Title: Mus musculus Gvin1 Interferon-induced very large GTPase 1

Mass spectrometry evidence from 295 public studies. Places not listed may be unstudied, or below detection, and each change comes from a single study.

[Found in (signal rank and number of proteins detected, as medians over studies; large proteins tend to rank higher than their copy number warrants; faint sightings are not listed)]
• pericytes: no. 69 of 5000 (1 study)
• podocytes: no. 110 of 7400 (1 study)
• liver sinusoidal endothelial cells: no. 130 of 6500 (1 study)
• activated splenocytes: no. 150 of 5000 (1 study)
• lymph node T cells: no. 220 of 7000 (1 study)
• natural killer cells: no. 220 of 4600 (2 studies, 94 to 340)
• hepatocellular carcinoma tumor: no. 120 of 1100 (1 study)
• dorsal root ganglion macrophages: no. 150 of 1900 (1 study)
• cytotoxic T cells: no. 300 of 6600 (5 studies, 230 to 540)
• T-cell blasts: no. 250 of 4100 (1 study)
• Th17 cells: no. 330 of 6000 (1 study)
• cardiac endothelial cells: no. 280 of 2100 (1 study)
• preosteoclasts: no. 450 of 5600 (1 study)
• spinal cord macrophages: no. 580 of 8400 (1 study)
• peritoneal exudate cells: no. 440 of 4700 (1 study)
• Th2 cells: no. 550 of 7200 (2 studies, 510 to 590)
• B cells: no. 520 of 6000 (3 studies, 450 to 1200)
• induced regulatory T cells: no. 460 of 3800 (1 study)
• liver endothelial cells: no. 480 of 4100 (1 study)
• brain endothelial cells: no. 540 of 4300 (5 studies, 310 to 2400)
• glomeruli: no. 820 of 9700 (1 study)
• peritoneal mast cells: no. 590 of 4700 (1 study)
• lung tumor: no. 680 of 5500 (1 study)
• bone marrow monocytes: no. 610 of 4100 (1 study)
• γδT17 cells: no. 740 of 6100 (1 study)
• bone marrow-derived dendritic cells (Mus musculus with Murine coronavirus): no. 490 of 2600 (1 study)
• CD4+ T cells: no. 830 of 7100 (7 studies, 93 to 1900)
• kidney medullary cells: no. 640 of 4200 (1 study)
• CD8+ T cells: no. 820 of 6500 (14 studies, middle half 480 to 1200)
• alveolar macrophages: no. 650 of 4000 (1 study)
• forebrain: no. 950 of 7600 (1 study)
• activated B cells: no. 960 of 7800 (2 studies, 480 to 1400)
• spleen B cells: no. 840 of 5900 (2 studies, 780 to 900)
• colon epithelial cells: no. 900 of 6800 (3 studies, 870 to 2000)
• spleen T cells: no. 640 of 3300 (1 study)
• pre-B cells: no. 650 of 3100 (1 study)
• bone marrow-derived macrophages: no. 930 of 5600 (10 studies, middle half 460 to 1100)
• skeletal muscle endothelial cells: no. 380 of 810 (1 study)
• heart endothelial cells: no. 400 of 820 (1 study)
• T cells: no. 1100 of 6100 (3 studies, 1100 to 1800)
• naive CD8+ T cells: no. 1000 of 4700 (2 studies, 880 to 1100)
• AML cells: no. 1100 of 5600 (1 study)
• colon epithelium (Mus musculus with Citrobacter rodentium): no. 1200 of 6300 (1 study)
• diaphragm: no. 1200 of 6100 (1 study)
• naive CD4+ T cells: no. 1000 of 4200 (2 studies, 760 to 1300)
• bone marrow-derived dendritic cells: no. 870 of 2900 (2 studies, 440 to 1300)
• skin fibroblasts: no. 1200 of 5400 (1 study)
• peritoneal macrophages: no. 1400 of 6800 (1 study)
• heart left ventricle: no. 1300 of 5000 (3 studies, 1100 to 2600)
• colon (Mus musculus with Citrobacter rodentium): no. 1200 of 4700 (1 study)
• splenic CD4+ T cells: no. 750 of 1700 (1 study)
• activated CD4+ T cells: no. 1200 of 4600 (2 studies, 1100 to 1300)
• cecal submucosal edema: no. 840 of 2100 (1 study)
• embryonic fibroblasts: no. 1500 of 6800 (11 studies, middle half 1000 to 3100)
• intestinal organoids: no. 1400 of 5300 (2 studies, 970 to 1800)
• bone marrow inflammatory monocytes: no. 1600 of 6700 (1 study)
• lineage-negative bone marrow cells: no. 1200 of 4000 (1 study)
• spleen: no. 1600 of 6300 (12 studies, middle half 740 to 2200)
• hepatocytes: no. 1700 of 7100 (2 studies, 1400 to 2000)
• gonadal white adipocytes: no. 1800 of 7600 (1 study)
• Hoxb8-derived macrophages: no. 1500 of 5100 (2 studies, 910 to 2000)
• subcutaneous white adipose tissue: no. 1800 of 6900 (2 studies, 1600 to 1900)
• blood myeloid cells: no. 1600 of 6000 (1 study)
• cultured microglia: no. 1800 of 7000 (1 study)
• ileum: no. 1400 of 3800 (2 studies, 870 to 1800)
• proximal colon: no. 1700 of 5900 (1 study)
• distal colon: no. 1800 of 6000 (1 study)
• visceral adipose tissue: no. 1900 of 6300 (2 studies, 1600 to 2300)
• kidney: no. 1900 of 6000 (13 studies, middle half 1200 to 3500)
• subcutaneous adipose tissue: no. 1900 of 6200 (2 studies, 1300 to 2600)
• blood progenitor cells: no. 2300 of 8300 (1 study)
• kidney abscess (Mus musculus with Staphylococcus aureus): no. 1200 of 2100 (1 study)
• preMegE bone marrow progenitors: no. 1700 of 4200 (1 study)
• immortalized bone marrow-derived macrophages: no. 1700 of 4400 (5 studies, 260 to 3900)
• quadriceps muscle: no. 1100 of 1800 (1 study)
• heart: no. 1800 of 4500 (13 studies, middle half 1500 to 2300)
• jejunum: no. 2000 of 5400 (3 studies, 1900 to 3000)
• lung: no. 2200 of 6300 (13 studies, middle half 1000 to 3000)
• reticulocytes: no. 1400 of 2500 (1 study)
• cortical GFP-negative cells: no. 1800 of 3900 (2 studies, 840 to 2700)
• fetal liver HSPCs: no. 1700 of 3800 (1 study)
• mIMCD-3 cells: no. 2000 of 5100 (2 studies, 1800 to 2200)
• bone marrow pro/pre-B cells: no. 1800 of 4200 (1 study)
• cardiomyocytes: no. 2200 of 5800 (2 studies, 1800 to 2600)
• intestine: no. 2500 of 7600 (3 studies, 2400 to 3000)
• abscess interface (Mus musculus with Staphylococcus aureus): no. 1400 of 2200 (1 study)
• BV-2 cells: no. 2300 of 6200 (3 studies, 2200 to 4900)
• small intestine: no. 2300 of 6000 (2 studies, 2000 to 2600)
• colon: no. 2100 of 4800 (7 studies, 810 to 2600)
• splenic red pulp macrophages: no. 2400 of 6400 (1 study)
• left atrium: no. 2200 of 5300 (2 studies, 1500 to 2900)
• fibroblasts: no. 2100 of 4800 (1 study)
• right ventricle: no. 2100 of 4900 (2 studies, 1200 to 3100)
• lung neutrophils: no. 2000 of 4200 (1 study)
• marginal zone B cells: no. 2200 of 4900 (1 study)
• splenic marginal zone B cells: no. 2200 of 4900 (1 study)
• ovary: no. 2400 of 5900 (1 study)
• macrophages: no. 2300 of 5500 (2 studies, 1900 to 2800)
• epididymal white adipose tissue: no. 2500 of 6200 (3 studies, 2100 to 2900)
• kidney (Mus musculus with Mouse kidney parvovirus): no. 1500 of 2100 (1 study)
• small intestine epithelium: no. 2100 of 4200 (2 studies, 1200 to 3000)
• bone marrow: no. 2800 of 7600 (2 studies, 2600 to 3000)
• brown adipose tissue: no. 2200 of 4700 (7 studies, 530 to 3900)
• adipose tissue: no. 2700 of 6500 (1 study)
• right atrium: no. 2500 of 5500 (2 studies, 1800 to 3100)
• large intestine: no. 2900 of 7300 (1 study)
• sperm: no. 2200 of 4200 (1 study)
• intestinal epithelial cells: no. 2900 of 7300 (1 study)
• liver: no. 2600 of 5600 (47 studies, middle half 1700 to 3200)
• microglia: no. 2800 of 6100 (8 studies, middle half 1800 to 3100)
• bone marrow neutrophils: no. 2400 of 4200 (1 study)
• primary hepatocytes: no. 2600 of 4900 (2 studies, 1800 to 3400)
• glomerulus: no. 2400 of 4200 (3 studies, 2300 to 2500)
• forearm bone: no. 3100 of 6400 (1 study)
• skeletal muscle: no. 3300 of 6500 (3 studies, 3100 to 3700)
• calvaria: no. 2800 of 4600 (1 study)
• small cell lung cancer cells: no. 3100 of 5700 (1 study)
• preCFU-E bone marrow progenitors: no. 2800 of 4400 (1 study)
• left ventricle: no. 2900 of 4900 (3 studies, 1200 to 3500)
• pelvis: no. 3400 of 6100 (1 study)
• pancreas: no. 3900 of 7900 (1 study)
• femur: no. 3600 of 6200 (1 study)
• sciatic nerve: no. 3800 of 7100 (2 studies, 3100 to 4500)
• IMG microglial cells: no. 4100 of 7700 (2 studies, 3500 to 4700)
• prefrontal cortex: no. 3700 of 6200 (1 study)
• immortalized macrophages: no. 3400 of 4900 (1 study)
• stomach: no. 4400 of 8000 (2 studies, 3900 to 4800)
• thymus: no. 4400 of 7900 (2 studies, 4300 to 4600)
• hepatoma cells: no. 4600 of 8600 (1 study)
• mast cells: no. 4100 of 6600 (1 study)
• Hepa 1-6 cells: no. 4500 of 7800 (1 study)
• thoracic aorta: no. 4600 of 7900 (1 study)

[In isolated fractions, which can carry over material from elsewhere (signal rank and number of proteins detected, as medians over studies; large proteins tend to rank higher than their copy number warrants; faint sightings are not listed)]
• T-cell blasts, T-cell immunological synaptosomes: no. 450 of 3300 (1 study)
• brain endothelial cells, extracellular vesicles: no. 580 of 4900 (1 study)
• bone marrow, cytoplasm: no. 730 of 7300 (1 study)
• primary myoblasts, cytoplasm: no. 570 of 3800 (1 study)
• liver, extracellular matrix: no. 510 of 2800 (1 study)
• induced regulatory T cells, cell surface: no. 480 of 2400 (1 study)
• spleen, integral membranes: no. 520 of 2200 (1 study)
• T-cell blasts, exosomes: no. 640 of 3100 (1 study)
• heart left ventricle, soluble fraction: no. 1000 of 5500 (1 study)
• bone marrow, membranes: no. 1400 of 8500 (1 study)
• heart, membranes: no. 1100 of 4900 (1 study)
• liver, cytoplasm: no. 1700 of 6600 (1 study)

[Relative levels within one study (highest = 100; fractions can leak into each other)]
• spleen 100, lung 2
• cultured microglia 100, microglia 13, BV-2 cells 9
• liver 100, kidney 98, brain 34
• small intestine 100, large intestine 69, spleen 64, lung 58, down to stomach 22

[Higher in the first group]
• TLR9 ligand added vs none, in wild-type B cells stimulated with anti-IgM and anti-CD40 — splenic CD23+ B cells from mice, purified and stimulated in vitro — 3.3x (n=4)
• TLR9 ligand added vs none, in Rock1 knockout B cells stimulated with anti-IgM and anti-CD40 — splenic CD23+ B cells from mice, purified and stimulated in vitro — 3.3x (n=4)
• voluntary wheel running vs sedentary, female mice at ZT4 — biceps femoris muscle of young mice — 2x (n=3)
• GATA-2 -77 enhancer mutant vs wild type — FACS-sorted blood progenitor cells from mice — 2.4x (n=3)
• Compound 27 Elovl1 inhibitor (5 days) vs vehicle — cytoplasmic fraction of bone marrow cells from INR leukemic mice co-cultured with bone marrow endothelial cells — 2.4x (n=3)
• Compound 27 Elovl1 inhibitor (7 days) vs vehicle — membrane fraction of bone marrow cells from INR leukemic mice co-cultured with bone marrow endothelial cells — 2.5x (n=3)
• LPS vs untreated — bone marrow-derived macrophages of C57BL/6 mice differentiated in culture with CSF1 — 2x (n=3)
• LPS (10 ng/ml, 24 h) vs untreated — bone marrow-derived macrophages differentiated in vitro with M-CSF from C57BL/6J mice — 1.7x (n=4)
• leukemia with heterozygous mutant IL7R vs control pro/pre-B cells — sorted CD45-intermediate B220-intermediate IgM-negative pro- and pre-B cell precursors from bone marrow of mice — 5.1x (n=3)
• leukemia with homozygous mutant IL7R vs control pro/pre-B cells — sorted CD45-intermediate B220-intermediate IgM-negative pro- and pre-B cell precursors from bone marrow of mice — 5.1x (n=3)
• DSS colitis day 10 vs healthy — decellularized extracellular matrix of colon from mice — 2.2x (n=5)
• Citrobacter rodentium infection (14 days) vs uninfected, in epithelial Dhps-deleted mice — isolated colonic epithelial cells of mice — 2.8x (n=3)
• lysolecithin lesion at 7 dpi vs no injection — corpus callosum of mice — quantified only in 7 dpi (n=4)
• lysolecithin lesion at 14 dpi vs no injection — corpus callosum of mice — quantified only in 14 dpi (n=5)
• Beng50 vs untreated, wild-type cells — cultured mouse cells with wild-type ZNG1 — 2.1x (n=4)
• Clpp knockout vs control, both with non-targeting siRNA — immortalized mouse embryonic fibroblasts — quantified only in CLPP KO (n=3)
• LPS (24 h) vs untreated, in wild type cells — immortalized adult-derived mouse microglial (IMG) cells — 4.7x (n=3)
• LPS (24 h) vs untreated, in Kdm5b knockout cells — immortalized adult-derived mouse microglial (IMG) cells — 3.5x (n=3)
• Pam3CSK4 priming then transfected Kdo2-lipid A vs untreated — immortalized bone-marrow-derived macrophages from mice — 1.8x (n=3)
• differentiated enterocyte-like state (Wnt inhibition with IWP-2) vs crypt-like state (Wnt stimulation with CHIR99021) — mini-gut organoids grown from mouse Lgr5+ intestinal stem cells in Matrigel — 1.8x (n=3)
• differentiated (Wnt inhibition, IWP-2) vs crypt-like (Wnt stimulation, CHIR99021) — mini-gut organoids grown in Matrigel from mouse Lgr5+ intestinal stem cells — 1.8x (n=3)
• Mycobacterium tuberculosis infection (MOI 5, 24 h) vs uninfected — J774.2 mouse macrophage cells — 3.2x (n=3)
• 4 weeks vs 1 week of age — kidney of C57BL/6J mice — 2x (n=10)
• liver-specific Uox knockout vs control — kidney of mice with hepatocyte-specific Uox deletion and control mice — 2x (n=6)
• ethanol vs untreated, in wild-type cells — mouse kidney medullary (KM) cells — 2.9x (n=3)
• AML1-ETO-driven vs MLL-AF9-driven leukemia — leukemia stem cell-enriched GFP+Kit+ bone marrow cells from mice transplanted with LSK cells transduced with an oncogene — 5.7x (n=4)
• CDAHFD vs regular chow — liver of mice — 1.8x (n=6)
• HPRT1 DsiRNA lipid nanoparticles vs no lipid nanoparticles, LDLR knockout — liver of mice — 5.7x (n=3)
• hepatocyte Tsc1 knockout with RagA GTP vs wild type — livers of adult female mice after 24 h fasting — 3.2x (n=4)
• advanced NASH (fibrotic) vs normal — liver of mice — 2.8x (n=8)
• arachidonic acid-rich ARASCO oil diet vs standard HFFC diet, in Faah S268D knock-in mice — liver of adult mice fed a high-fat, high-fructose, high-cholesterol (HFFC) diet — 2.9x (n=7)
• hepatocyte-specific Atg7 knockout vs control — cytoplasmic fraction of livers from 3-month-old C57BL/6 mice — 3.6x
• hepatocyte Atg7 knockout with p62 T352A vs control — cytoplasmic fraction of livers from 3-month-old C57BL/6 mice — 6.4x
• high-fat diet vs normal chow diet — liver of mice — 1.7x (n=8)
• bleomycin vs saline, in Vcan heterozygous mice — lung tissue of mice — 2.9x (n=3)
• Neisseria OMVs (50 µg/mL, 24 h) vs PBS — mouse macrophages in culture — 4.2x (n=3)
• LPS (100 ng/ml, 24 h) vs untrained — macrophages differentiated in culture from mouse Hoxb8 progenitors with M-CSF — 3.2x (n=4)
• poly(I:C) (10 µg/ml, 24 h) vs untrained — macrophages differentiated in culture from mouse Hoxb8 progenitors with M-CSF — 4.1x (n=4)
• IgE and IL-33 vs untreated — cultured primary mouse mast cells — 1.7x (n=4)
• APP NL-G-F knock-in vs wild type, 6 months old — CD11b-positive microglia isolated from cerebrum of mice — 1.8x (n=3)
• APP NL-G-F knock-in vs wild type, 12 months old — CD11b-positive microglia isolated from cerebrum of mice — 2.3x (n=3)
• CpG vs mock — MutuDC dendritic cell line from mouse — quantified only in CpG (n=3)
• cerulein-induced acute pancreatitis vs sham — pancreas of mice — 1.9x (n=6)
• Ptbp1 knockout vs wild type — FACS-sorted preCFU-E progenitors (Lin- Sca-1- c-kit+ CD41- FcgRII/III- CD150+ CD105+) from mouse bone marrow — 5.3x (n=3)
• LPS vs untreated, in ROSA control knockout cells — RAW264.7-Dox-Cas9 mouse macrophage cells with Cas9 induced by doxycycline — 5.3x (n=3)
• Maea conditional knockout (Vav1-Cre) vs wild type — sorted blood reticulocytes of mice — 2.7x (n=2)
• 4 weeks vs 1 week of age — spleen of C57BL/6J mice — 3.5x (n=10)
• activated (CD11a-positive) vs control (CD11a-negative) CD4+ T cells, in wild-type mice — flow-sorted splenic CD4+ T cells from Plasmodium chabaudi-infected mice at day 6 of infection — 1.8x (n=3)
• activated (CD11a-positive) vs control (CD11a-negative) CD4+ T cells, in P2rx7 knockout mice — flow-sorted splenic CD4+ T cells from Plasmodium chabaudi-infected mice at day 6 of infection — 2.5x (n=3)
• IL-1β and IL-23 (psoriatic) vs IL-7 alone (homeostatic) — in vitro-expanded IL-17-producing γδ T cells from mouse lymph nodes — 1.5x (n=12)

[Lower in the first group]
• activated vs naive — primary B cells from mouse lymph nodes — 4.5x (n=3)
• anti-IgM (40 h) vs naive — B cells purified from lymph nodes of adult C57BL/6 mice — 3.1x (n=3)
• Acly shRNA knockdown vs control — mouse C3H10T1/2 cells — 5.6x (n=3)
• CD3/CD28 activation for 24 h vs non-stimulated, empty vector — primary CD4+ T cells from mice transduced with an empty vector — 2x (n=4)
• CD3/CD28 activation for 48 h vs non-stimulated, empty vector — primary CD4+ T cells from mice transduced with an empty vector — 3x (n=4)
• CpG ODN 1668 vs vehicle control — CD8+ T cells from mouse spleen expanded ex vivo — 1.6x (n=5)
• ZNG1 mutant vs wild type, both with Beng50 — cultured mouse cells with mutant ZNG1 vs cultured mouse cells with wild-type ZNG1 — 5.6x (n=4)
• Lonp1 siRNA knockdown vs non-targeting siRNA, both in Clpp knockout cells — immortalized mouse embryonic fibroblasts — quantified only in CLPP KO (n=3)
• heterozygous Chchd10 mutant knock-in vs wild type — heart tissue of mice — 2.2x (n=4)
• 6-AN/Cys@ZIF-8 (24 h) vs untreated — mouse Hepa1-6 hepatoma cells — 2x (n=4)
• Lrrc58 siRNA B vs scramble siRNA — primary hepatocytes isolated from mouse liver, cultured — 1.4x (n=5)
• CCDC134 knockout vs control sgRen — Hoxb8-immortalized myeloid progenitors from C57BL/6 mice differentiated into macrophages in culture — 1.8x (n=4)
• IL-4 vs untreated — cultured primary mouse mast cells — 2x (n=4)
• IgE and IL-4 vs untreated — cultured primary mouse mast cells — 2x (n=4)
• Psmb7 knockout vs ROSA control knockout, both stimulated with LPS — RAW264.7-Dox-Cas9 mouse macrophage cells with Cas9 induced by doxycycline — 1.6x (n=3)
• cold (5 °C) vs thermoneutral (30 °C), 3 weeks — subcutaneous white adipose tissue of male C57BL/6J mice — 1.6x (n=5)
• IRE1 knockout vs wild type — murine T cells — 1.6x (n=3)

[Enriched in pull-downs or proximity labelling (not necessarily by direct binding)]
• BTLA-OST pull-down vs untagged control pull-down, pervanadate for 30 s — anti-Strep-tag affinity purifications from activated CD4+ effector T cells of mice — 11x (n=3)
• CD5-OST pull-down vs wild-type control pull-down, not stimulated — Strep-Tactin pull-downs from short-term expanded primary CD4+ T cells of mice — 3.9x (n=3)
• CD5-OST pull-down vs wild-type control pull-down, anti-CD3 and anti-CD4 stimulation for 30 s — Strep-Tactin pull-downs from short-term expanded primary CD4+ T cells of mice — 14x (n=3)
• CD5-OST pull-down vs wild-type control pull-down, anti-CD3 and anti-CD4 stimulation for 120 s — Strep-Tactin pull-downs from short-term expanded primary CD4+ T cells of mice — 4.3x (n=3)
• CD5-OST pull-down vs wild-type control pull-down, anti-CD3 and anti-CD4 stimulation for 300 s — Strep-Tactin pull-downs from short-term expanded primary CD4+ T cells of mice — 6.2x (n=3)
• CD2-OST pull-down vs untagged wild-type control, non-stimulated — Strep-Tactin pull-downs from primary CD4+ T cells of mice — 24x (n=3)
• microcystin-LR beads vs empty beads, double knockout cells — microcystin-LR bead pull-downs from mouse embryonic fibroblasts — 2.6x (n=3)
• TurboID pull-down vs general negative control — TurboID streptavidin pull-downs from mouse embryonic fibroblast cells — 2.8x (n=5)
• 3XFLAG-YAP pull-down vs 3XFLAG-Ruby pull-down — anti-FLAG pull-downs from conditionally immortalized mouse podocytes (hsMPs) expressing 3XFLAG-tagged protein — 90x (n=5)
• 3XFLAG-TAZ pull-down vs 3XFLAG-Ruby pull-down — anti-FLAG pull-downs from conditionally immortalized mouse podocytes (hsMPs) expressing 3XFLAG-tagged protein — 36x (n=5)
• TurboID-TTP pull-down vs TurboID alone, both after LPS for 4 h — streptavidin pull-downs of biotinylated proteins from mouse RAW264.7 macrophage cells expressing TurboID — 11x (n=3)

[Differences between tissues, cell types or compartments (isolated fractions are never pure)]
• CD11b-high vs CD11b-low precursors, both from control mice — Mus musculus bone marrow monocytes — 1.7x higher (n=4)
• isolated brain endothelial cells vs full brain tissue — Mus musculus — 22x higher (n=4)
• cerebellum vs hippocampus, males — Mus musculus synaptic membranes — quantified only in hippocampus male (n=4)
• villi vs crypts, both pair-fed — Mus musculus — 2x lower (n=7)
• kidney vs brain — Mus musculus — 2.9x higher (n=2)
• abscess vs cortex, 4 days post infection — Mus musculus — 4.5x higher (n=3)
• liver vs brain — Mus musculus — 2.9x higher (n=2)
• sorted mast cells vs total peritoneal exudate cells — Mus musculus — 1.7x lower (n=6)
• preCFU-E vs preMegE, both wild type — Mus musculus — 2.3x lower (n=3)
• right atrium vs right ventricle — heart tissue of mice — 2x lower (n=3)
• exosomes vs parental cell lysate — Mus musculus T-cell blasts — 2.1x lower (n=3)